RNA-binding protein FXR1 (FXR1), Homo sapiens (entries 1 to 255 of 1023)

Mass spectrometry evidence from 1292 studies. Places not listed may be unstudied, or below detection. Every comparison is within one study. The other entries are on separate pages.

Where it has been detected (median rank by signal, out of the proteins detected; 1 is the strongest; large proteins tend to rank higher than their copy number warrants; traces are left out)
  CHP-212 cells; no. 86 of 1900 (1 study)
  low-grade serous ovarian cancer cells; no. 190 of 3400 (1 study)
  VM-Cub-1 cells; no. 180 of 2400 (1 study)
  Mast97 cells; no. 370 of 8700 (1 study)
  SU.86.86 cells; no. 350 of 7900 (1 study)
  MAST109 cells; no. 380 of 8700 (1 study)
  Hs 578T cells; no. 310 of 5600 (2 studies, 250 to 370)
  HK-2 cells (Homo sapiens with Severe acute respiratory syndrome coronavirus 2); no. 290 of 4300 (1 study)
  KCNR cells; no. 420 of 8700 (1 study)
  COR-L24 cells; no. 420 of 8500 (1 study)
  TIG-3 cells; no. 370 of 6700 (1 study)
  D283 Med cells; no. 460 of 9600 (1 study)
  neuroblastoma cells; no. 250 of 2700 (2 studies, 220 to 270)
  RD cells (Homo sapiens with Enterovirus A71); no. 250 of 2600 (1 study)
  stem cell-derived cerebral organoids; no. 370 of 5600 (1 study)
  KYSE-270 cells; no. 460 of 8300 (1 study)
  NT2-D1 cells; no. 360 of 4800 (1 study)
  KBM-7 cells; no. 450 of 7500 (1 study)
  ERα-CALUX cells; no. 360 of 4700 (1 study)
  UM-UC-3 cells; no. 350 of 4100 (2 studies, 330 to 360)
  AC16 cells (Homo sapiens with Severe acute respiratory syndrome coronavirus 2); no. 360 of 4400 (1 study)
  HCC38 cells; no. 180 of 960 (1 study)
  kidney tubular epithelial cells; no. 550 of 9200 (1 study)
  HT-1080 cells; no. 410 of 5000 (5 studies, 230 to 900)
  SW1990 cells; no. 490 of 7000 (1 study)
  1321N1 cells; no. 610 of 11000 (1 study)
  1411H cells; no. 270 of 2100 (1 study)
  embryoid bodies; no. 520 of 7200 (1 study)
  iPSC-derived cardiac cells; no. 510 of 6800 (1 study)
  SK-N-SH cells (Homo sapiens with Severe acute respiratory syndrome coronavirus 2); no. 420 of 4600 (1 study)
  MEL202 R625G-DEG cells; no. 570 of 7900 (1 study)
  GSC456 glioblastoma stem cells; no. 540 of 7000 (1 study)
  TT cells; no. 590 of 8100 (1 study)
  H9 embryonic stem cells; no. 450 of 4600 (1 study)
  SK-MEL-28 cells; no. 560 of 7000 (2 studies, 450 to 670)
  NT2 cells; no. 520 of 6100 (2 studies, 280 to 770)
  KMS-34 cells; no. 460 of 4700 (1 study)
  NALM-6 cells; no. 610 of 8100 (1 study)
  SK-N-BE(2) cells (Homo sapiens with Human alphaherpesvirus 3); no. 510 of 5600 (1 study)
  trophectoderm-like cells; no. 640 of 8600 (1 study)
  iPSC-derived neuronal cells; no. 610 of 7600 (1 study)
  fibroblasts (Homo sapiens with Human betaherpesvirus 5); no. 580 of 6900 (1 study)
  OECM-1 cells; no. 580 of 6700 (1 study)
  cancer cell lines; no. 590 of 6900 (2 studies, 500 to 670)
  TEX cells; no. 580 of 6800 (1 study)
  143B cells; no. 490 of 4500 (1 study)
  NCI-H23 cells; no. 560 of 6100 (2 studies, 380 to 750)
  induced pluripotent stem cells; no. 610 of 7000 (20 studies, middle half 510 to 870)
  cultured cancer cells; no. 670 of 8300 (1 study)
  KM12L4a cells; no. 550 of 5600 (1 study)
  C-28/I2 cells; no. 460 of 3800 (1 study)
  H1299 cells; no. 630 of 7300 (3 studies, 620 to 1500)
  GAMG cells; no. 630 of 7000 (2 studies, 500 to 760)
  SW480 cells; no. 620 of 6700 (8 studies, middle half 560 to 990)
  SK-N-BE(2) cells; no. 620 of 6600 (2 studies, 580 to 660)
  HK-2 cells; no. 520 of 4600 (2 studies, 460 to 580)
  WM239A cells; no. 660 of 7200 (1 study)
  HFFF2 cells (Homo sapiens with Human betaherpesvirus 5); no. 640 of 6800 (1 study)
  451Lu cells; no. 490 of 4000 (1 study)
  HFE145 cells; no. 380 of 2400 (1 study)
  HAP1 cells; no. 660 of 7000 (11 studies, middle half 570 to 870)
  RT-112 cells; no. 400 of 2600 (1 study)
  embryonic stem cells; no. 680 of 7100 (6 studies, 400 to 2000)
  SCC13 cells; no. 530 of 4400 (1 study)
  hTERT RPE-1 cells; no. 680 of 7100 (3 studies, 670 to 950)
  SNU-423 cells; no. 660 of 6600 (1 study)
  GP2d cells; no. 650 of 6200 (1 study)
  A-498 cells; no. 600 of 5300 (2 studies, 540 to 660)
  PC-3 cells; no. 630 of 5800 (10 studies, middle half 570 to 740)
  Patu-T cells; no. 440 of 2800 (1 study)
  neural stem cells; no. 760 of 8400 (2 studies, 560 to 970)
  iPSC-derived neural cells; no. 760 of 8300 (1 study)
  Panc-1 cells; no. 630 of 5600 (8 studies, middle half 590 to 810)
  bladder cancer cell lines; no. 590 of 4900 (1 study)
  bone marrow stromal stem cells; no. 520 of 3700 (1 study)
  oocytes; no. 370 of 1900 (1 study)
  SW1710 cells; no. 430 of 2500 (1 study)
  LPS141 cells; no. 780 of 8200 (1 study)
  T-ALL cells; no. 740 of 7500 (1 study)
  HLE-B3 cells; no. 590 of 4600 (1 study)
  LM2 cells; no. 740 of 7400 (1 study)
  induced hepatocytes; no. 670 of 5900 (1 study)
  U-87 MG cells; no. 630 of 5200 (4 studies, 180 to 1000)
  iPSC-derived astrocytes (Homo sapiens with JC polyomavirus); no. 760 of 7600 (1 study)
  Calu-3 cells; no. 760 of 7400 (2 studies, 640 to 880)
  neural progenitor cells; no. 710 of 6500 (4 studies, 420 to 940)
  LNCaP AI cells; no. 720 of 6700 (1 study)
  fibroblasts (Homo sapiens with human cytomegalovirus); no. 720 of 6600 (1 study)
  K029A cells; no. 720 of 6600 (1 study)
  PNT1A cells; no. 650 of 5300 (1 study)
  DKFZ-BT66 cells; no. 680 of 5700 (1 study)
  Huh7 cells (Homo sapiens with Severe acute respiratory syndrome coronavirus 2); no. 690 of 5900 (2 studies, 290 to 1100)
  fibroblasts (Homo sapiens with Murine respirovirus); no. 770 of 7300 (1 study)
  HMEC-1 cells; no. 520 of 3300 (1 study)
  SH-SY5Y cells; no. 770 of 7100 (15 studies, middle half 640 to 1000)
  DKFZ-BT40 cells; no. 680 of 5600 (1 study)
  NCI-H838 cells; no. 510 of 3100 (1 study)
  BLM cells; no. 800 of 7700 (1 study)
  MD55A3 cells; no. 800 of 7700 (1 study)
  HMC3 cells; no. 830 of 8200 (1 study)
  proximal tubular epithelial cells; no. 730 of 6400 (1 study)
  PC-3 and PC-3M cells; no. 470 of 2600 (1 study)
  Calu-3 cells (Homo sapiens with Severe acute respiratory syndrome coronavirus 2); no. 800 of 7400 (4 studies, 380 to 940)
  KM12 cells; no. 690 of 5500 (2 studies, 540 to 830)
  prostate cancer cells; no. 630 of 4500 (4 studies, 430 to 820)
  iPSC-derived myoblasts; no. 700 of 5700 (1 study)
  SKOV3-IP1 cells; no. 740 of 6300 (1 study)
  OMM2.5 cells; no. 540 of 3400 (1 study)
  SK-MEL-147 cells; no. 840 of 8000 (1 study)
  HPNE cells; no. 670 of 4900 (1 study)
  RPMI-8226 cells; no. 660 of 4900 (3 studies, 460 to 1000)
  U2OS cells; no. 660 of 4800 (20 studies, middle half 550 to 820)
  N/TERT-1 keratinocytes; no. 790 of 6900 (1 study)
  SCaBER cells; no. 700 of 5400 (1 study)
  HCT116 cells; no. 680 of 4900 (33 studies, middle half 520 to 840)
  Hep3B2.1-7 cells; no. 780 of 6600 (1 study)
  cultured breast cell line; no. 800 of 6900 (1 study)
  H441 cells; no. 840 of 7600 (3 studies, 690 to 990)
  U251 cells; no. 720 of 5400 (3 studies, 580 to 870)
  lymphoma cell lines; no. 930 of 9100 (1 study)
  SeAx cells; no. 580 of 3500 (1 study)
  CD8+ CAR-T cells; no. 780 of 6400 (1 study)
  Ewing sarcoma xenograft tumors (Homo sapiens with Mus musculus); no. 740 of 5600 (1 study)
  BEAS-2B cells; no. 710 of 5100 (2 studies, 570 to 850)
  germinal vesicle oocytes; no. 770 of 6000 (1 study)
  NCI-H1975 cells; no. 730 of 5500 (2 studies, 620 to 850)
  glioblastoma stem cells; no. 540 of 2900 (2 studies, 400 to 680)
  NCI-H1650 cells; no. 580 of 3300 (1 study)
  naive pluripotent stem cells; no. 650 of 4300 (1 study)
  SF188 cells; no. 520 of 2800 (1 study)
  MIA PaCa-2 cells; no. 710 of 5000 (12 studies, middle half 620 to 940)
  BT-549 cells; no. 770 of 5900 (4 studies, 620 to 1200)
  RCC4 cells; no. 800 of 6300 (1 study)
  Ewing sarcoma cells; no. 860 of 7300 (1 study)
  ovarian clear cell carcinoma cells; no. 780 of 6100 (1 study)
  MNT-1 cells; no. 760 of 5800 (2 studies, 640 to 880)
  NCI-H929 cells; no. 940 of 8500 (1 study)
  brain endothelial cells; no. 940 of 8500 (1 study)
  HCCLM3 cells; no. 780 of 5800 (1 study)
  iPS cells; no. 600 of 3400 (5 studies, 500 to 1000)
  iPSC-derived cardiomyocytes; no. 700 of 4600 (8 studies, middle half 630 to 740)
  glioma stem cells; no. 870 of 7000 (3 studies, 610 to 2500)
  EGI-1 cells; no. 790 of 5800 (1 study)
  telencephalic organoids; no. 800 of 5900 (1 study)
  SK-N-SH cells (Homo sapiens with West Nile virus); no. 590 of 3200 (1 study)
  JJN-3 cells; no. 960 of 8400 (1 study)
  A549 cells (Homo sapiens with Influenza A virus); no. 880 of 7100 (4 studies, 450 to 1400)
  Huh7 cells (Homo sapiens with SARS coronavirus); no. 840 of 6500 (1 study)
  BE(2)-C cells; no. 780 of 5400 (2 studies, 610 to 940)
  A673 cells; no. 810 of 5900 (2 studies, 710 to 910)
  NCI-H1568 cells; no. 890 of 7200 (1 study)
  1BR3-hTERT cells; no. 910 of 7400 (1 study)
  OV81.2 cells; no. 910 of 7200 (1 study)
  lung endothelial cells; no. 990 of 8500 (1 study)
  HFFF-TERT fibroblasts; no. 900 of 6900 (2 studies, 860 to 930)
  HFFF-TERT fibroblasts (Homo sapiens with Human betaherpesvirus 5); no. 910 of 7000 (2 studies, 770 to 1000)
  aortic endothelial cells; no. 850 of 6100 (2 studies, 730 to 980)
  HFFF-TERT fibroblasts (Homo sapiens with Vaccinia virus); no. 910 of 6900 (2 studies, 830 to 980)
  ECRF24 cells; no. 630 of 3300 (1 study)
  gastric cancer cell lines; no. 950 of 7500 (1 study)
  bone marrow mesenchymal stem cells; no. 820 of 5500 (2 studies, 390 to 1200)
  MelJuSo cells; no. 780 of 5000 (2 studies, 720 to 850)
  astrocytes (Homo sapiens with Severe acute respiratory syndrome coronavirus 2); no. 830 of 5600 (1 study)
  astrocytes (Homo sapiens with Human immunodeficiency virus 1 with Severe acute respiratory syndrome coronavirus 2); no. 830 of 5600 (1 study)
  liver sinusoidal endothelial cells; no. 920 of 6800 (1 study)
  RH36 cells; no. 730 of 4300 (1 study)
  AC16 cells; no. 900 of 6500 (2 studies, 580 to 1200)
  pancreatic neuroendocrine neoplasm; no. 940 of 7000 (1 study)
  LN-18 cells; no. 540 of 2300 (1 study)
  kidney endothelial cells; no. 1000 of 8500 (1 study)
  Panc 10.05 cells; no. 840 of 5500 (1 study)
  LN-229 cells; no. 610 of 2900 (1 study)
  MDA-MB-231-LM2 cells; no. 850 of 5600 (1 study)
  cervical squamous cell carcinoma cells; no. 910 of 6300 (1 study)
  neural stem cell spheroids; no. 590 of 2600 (1 study)
  lung microvascular endothelial cells; no. 770 of 4600 (1 study)
  HEL cells; no. 850 of 5500 (1 study)
  KG-1 cells; no. 890 of 6000 (1 study)
  MM6 cells; no. 880 of 5900 (1 study)
  UT-7 cells; no. 880 of 5900 (1 study)
  brain organoids (Homo sapiens with Oropouche virus); no. 830 of 5200 (1 study)
  OVCAR-3 cells; no. 990 of 7300 (3 studies, 820 to 1100)
  hCMEC/D3 cells; no. 860 of 5500 (2 studies, 510 to 1200)
  Mono-Mac-6 cells; no. 900 of 6000 (1 study)
  BT-20 cells; no. 910 of 6000 (2 studies, 300 to 1500)
  DU145 cells; no. 920 of 6200 (2 studies, 910 to 930)
  ChiPS4 cells; no. 730 of 3900 (1 study)
  HFFF2 cells; no. 960 of 6700 (1 study)
  HBLAK cells; no. 580 of 2400 (1 study)
  cardiac endothelial cells; no. 1100 of 8400 (1 study)
  NCI-H2030 cells; no. 950 of 6500 (2 studies, 920 to 980)
  HBEC3-KT cells; no. 810 of 4600 (1 study)
  HPB-ALL cells; no. 680 of 3200 (1 study)
  blood outgrowth endothelial cells; no. 1100 of 8300 (1 study)
  MOLT-4 cells; no. 890 of 5600 (2 studies, 780 to 1000)
  LS1034 cells; no. 1100 of 7900 (1 study)
  SEM cells; no. 1100 of 8100 (1 study)
  HFF-1 cells (Homo sapiens with Human betaherpesvirus 5); no. 850 of 5100 (1 study)
  pancreatic stellate cells; no. 630 of 2800 (2 studies, 440 to 820)
  OCI-AML5 cells; no. 920 of 5900 (1 study)
  Caki-2 cells; no. 690 of 3300 (1 study)
  PEER cells; no. 700 of 3400 (1 study)
  Ramos cells; no. 900 of 5500 (4 studies, 700 to 1600)
  SK-N-BE(2)-C cells; no. 830 of 4700 (1 study)
  fibroblasts; no. 920 of 5700 (6 studies, 420 to 1300)
  giant cell tumor of bone cells; no. 1000 of 7000 (1 study)
  MRC-5 cells (Homo sapiens with Simian adenovirus Y25 with Severe acute respiratory syndrome coronavirus 2); no. 930 of 5900 (1 study)
  iPSC-derived endothelial cells; no. 1000 of 6700 (1 study)
  HEL92.1.7 cells; no. 930 of 5800 (1 study)
  tumor pericytes; no. 910 of 5600 (1 study)
  astrocytes; no. 770 of 4000 (3 studies, 490 to 1500)
  MDA-MB-231 cells; no. 790 of 4200 (39 studies, middle half 680 to 1100)
  WM-266-4 cells; no. 610 of 2500 (1 study)
  cancer-associated fibroblasts; no. 1000 of 6700 (2 studies, 970 to 1000)
  T47D cells; no. 800 of 4300 (8 studies, middle half 650 to 900)
  osteosarcoma cells; no. 1000 of 7100 (1 study)
  293T cells (Homo sapiens with Severe acute respiratory syndrome coronavirus 2); no. 1100 of 7600 (1 study)
  OVCAR-8 cells; no. 960 of 6000 (3 studies, 800 to 1200)
  IMR-32 cells; no. 700 of 3200 (1 study)
  H4 cells; no. 890 of 5100 (1 study)
  MCF7 and T47D cells; no. 1100 of 7400 (1 study)
  liver endothelial cells; no. 1100 of 8400 (1 study)
  SIG-M5 cells; no. 950 of 5800 (1 study)
  HUVEC; no. 960 of 6000 (7 studies, 730 to 1200)
  RS4;11 cells; no. 950 of 5800 (1 study)
  RPE1 cells; no. 770 of 3800 (4 studies, 650 to 1200)
  A549 cells; no. 990 of 6300 (28 studies, middle half 830 to 1100)
  mesangial cells; no. 1000 of 6800 (1 study)
  A431/CCKBR cells; no. 740 of 3500 (1 study)
  CHLA-266 cells; no. 660 of 2700 (1 study)
  PANC-1 and stellate cell co-culture; no. 590 of 2200 (1 study)
  RD cells; no. 1100 of 7700 (2 studies, 950 to 1300)
  A431 cells; no. 990 of 6200 (4 studies, 570 to 1900)
  induced neurons; no. 960 of 5900 (5 studies, 690 to 2200)
  LOUCY cells; no. 760 of 3600 (1 study)
  Expi293F cells; no. 740 of 3400 (1 study)
  SUIT-2 cells; no. 600 of 2300 (2 studies, 600 to 620)
  DAOY cells; no. 970 of 5900 (2 studies, 740 to 1200)
  luminal progenitor cells; no. 970 of 5800 (1 study)
  hESC-derived organoids; no. 1100 of 7200 (1 study)
  midbrain organoids; no. 840 of 4400 (2 studies, 820 to 850)
  bronchoalveolar lavage fluid; no. 860 of 4600 (1 study)
  Huh7 cells (Homo sapiens with MERS coronavirus); no. 1100 of 6900 (1 study)
  RMG-1 cells; no. 640 of 2500 (1 study)
  cerebral organoids; no. 940 of 5400 (9 studies, middle half 900 to 1100)
  iPSC-derived retinal pigment epithelium; no. 1100 of 7600 (1 study)
  SK-N-SH cells (Homo sapiens with Japanese encephalitis virus); no. 730 of 3200 (1 study)
  NB4 cells; no. 1000 of 6000 (1 study)
  A375R cells; no. 970 of 5600 (1 study)
  myoblasts (Homo sapiens with Zika virus); no. 740 of 3300 (1 study)
  dermal microvascular endothelial cells; no. 1100 of 6700 (2 studies, 960 to 1200)
  22Rv1 cells; no. 930 of 5100 (8 studies, middle half 740 to 1800)
  breast tumor; no. 830 of 4100 (7 studies, 360 to 2000)
  dermal lymphatic endothelial cells; no. 880 of 4600 (1 study)
  ACHN cells; no. 760 of 3400 (1 study)